== Rattus norvegicus Solute carrier family 35 member A2 (Slc35a2) [A0A8I6G5I8] ==

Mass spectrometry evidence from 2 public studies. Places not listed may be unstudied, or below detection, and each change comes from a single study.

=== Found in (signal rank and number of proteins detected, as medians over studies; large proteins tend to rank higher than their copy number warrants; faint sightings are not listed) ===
submandibular gland [rank 2700 of 4700 (1 study)]
INS-1E cells [rank 6800 of 10000 (1 study)]

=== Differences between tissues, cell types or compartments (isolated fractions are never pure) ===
Rattus norvegicus INS-1E cells | membrane fraction vs total lysate | 2.5-fold higher (n=3)